## Arabidopsis thaliana PATL6 (Patellin-6)

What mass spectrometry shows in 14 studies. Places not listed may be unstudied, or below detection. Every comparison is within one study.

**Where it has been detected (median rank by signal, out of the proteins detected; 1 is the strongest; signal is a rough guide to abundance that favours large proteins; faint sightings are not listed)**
- cell suspension culture: #1400 of 4800 (1 study)
- cultured cells: #1300 of 3500 (3 studies, 1200 to 1700)
- seedling: #2700 of 4800 (4 studies, 2100 to 3300)
- root: #3700 of 6600 (3 studies, 1600 to 4000)
- shoot: #3700 of 6100 (2 studies, 3500 to 3800)
- whole plant: #5900 of 10000 (1 study)

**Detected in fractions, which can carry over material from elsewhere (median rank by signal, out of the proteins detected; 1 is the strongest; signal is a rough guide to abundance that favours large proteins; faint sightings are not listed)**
- cultured cells, clathrin-coated vesicles: #410 of 3400 (1 study)

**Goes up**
- Arabidopsis thaliana suspension cell cultures; phosphate vs phosphate-starved: 1.6-fold (n=4)

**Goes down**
- 8-day-old dark-grown seedlings of Arabidopsis thaliana; lon1-1 mutant vs wild type Col-0: 1.7-fold (n=3)

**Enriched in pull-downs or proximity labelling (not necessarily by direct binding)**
- anti-GFP pull-downs from nuclear extracts of induced inflorescences of Arabidopsis thaliana pSPL:SPL-GFP pAP1:AP1-GR ap1 cal plants at 9 days after induction vs nuclear extracts of induced inflorescences of Arabidopsis thaliana pSPL:SPL-GFP pAP1:AP1-GR ap1 cal plants at 9 days after induction; SPL-GFP anti-GFP pull-down vs input: 5.4-fold (n=4)

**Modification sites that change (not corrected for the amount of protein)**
- K12 ubiquitination (K-ε-GG) (Q9SCU1): 10-day-old Arabidopsis thaliana seedlings; dexamethasone (10 µM, 6 h, VND7 induction) vs mock, in VND7-VP16-GR line: 2.3-fold higher (n=4)
- K126 ubiquitination (K-ε-GG) (Q9SCU1): 10-day-old Arabidopsis thaliana seedlings; dexamethasone (10 µM, 6 h, VND7 induction) vs mock, in VND7-VP16-GR line: 1.8-fold higher (n=4)
- K301 ubiquitination (K-ε-GG) (Q9SCU1): 10-day-old Arabidopsis thaliana seedlings; dexamethasone (10 µM, 6 h, VND7 induction) vs mock, in VND7-VP16-GR line: 2.7-fold higher (n=4)